**Slc4a2 (Anion exchange protein 2) in Rattus norvegicus**

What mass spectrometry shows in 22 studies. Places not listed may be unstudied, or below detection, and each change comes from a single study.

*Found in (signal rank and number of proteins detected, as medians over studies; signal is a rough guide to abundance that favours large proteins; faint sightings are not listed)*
• neurointermediate lobe of pituitary; rank 1200 of 7400 (2 studies, 1200 to 1300)
• NR8383 cells; rank 1300 of 3700 (2 studies, 900 to 1700)
• INS-1 cells; rank 2400 of 5000 (1 study)
• INS-1E cells; rank 3500 of 10000 (1 study)
• spinal cord; rank 3000 of 6600 (3 studies, 2600 to 4100)
• INS-1 832/13 cells; rank 2200 of 3200 (1 study)
• hippocampus; rank 3300 of 7300 (2 studies, 2400 to 4300)
• trigeminal ganglion; rank 2800 of 4800 (1 study)
• Sertoli cells; rank 2800 of 4400 (1 study)
• glomerulus; rank 3600 of 6200 (1 study)
• heart; rank 4700 of 6700 (1 study)
• heart primordium; rank 5000 of 7200 (1 study)

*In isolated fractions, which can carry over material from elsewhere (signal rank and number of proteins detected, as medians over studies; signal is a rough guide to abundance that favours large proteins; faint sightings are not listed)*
• L6 myoblasts, membranes; rank 1300 of 6200 (1 study)
• INS-1E cells, membranes; rank 2000 of 9300 (1 study)

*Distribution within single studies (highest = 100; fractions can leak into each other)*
• fractions of INS-1E cells: membranes 100, nucleus 46, whole 45, cytoplasm 6

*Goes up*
• angiotumoroid (tumor cells plus microvascular fragments) vs tumor cell spheroid — angiotumoroids of primary rat breast tumor cells co-cultured with adipose-derived microvascular fragments in low-attachment culture vs spheroids of primary rat breast tumor cells grown in low-attachment culture — 2.3-fold (n=4)
• angiotumoroid (tumor cells plus microvascular fragments) vs microvascular fragment spheroid — angiotumoroids of primary rat breast tumor cells co-cultured with adipose-derived microvascular fragments in low-attachment culture vs spheroids of rat adipose-derived microvascular fragments grown in low-attachment culture — 2.1-fold (n=4)
• 3D spheroid culture vs 2D monolayer culture — primary cells from DMBA-induced mammary tumours of female Wistar rats, expanded in culture — 1.9-fold (n=5)

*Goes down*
• thapsigargin 200 nM (16 h) vs untreated — rat INS-1E insulinoma cells — 1.5-fold (n=2)
• thapsigargin 200 nM (24 h) vs untreated — rat INS-1E insulinoma cells — 1.7-fold (n=2)

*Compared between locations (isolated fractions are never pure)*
• cytoplasm vs total lysate — Rattus norvegicus INS-1E cells — 10-fold lower (n=3)
• membrane fraction vs total lysate — Rattus norvegicus INS-1E cells — 1.8-fold higher (n=3)

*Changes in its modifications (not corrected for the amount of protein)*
• S173 phosphorylation (P23347): hyperosmotic stress vs untreated — differentiated rat L6 myotubes — 1.5-fold lower (n=3)
• S229 phosphorylation (P23347): DNP vs untreated — differentiated rat L6 myotubes — 8.5-fold higher (n=4)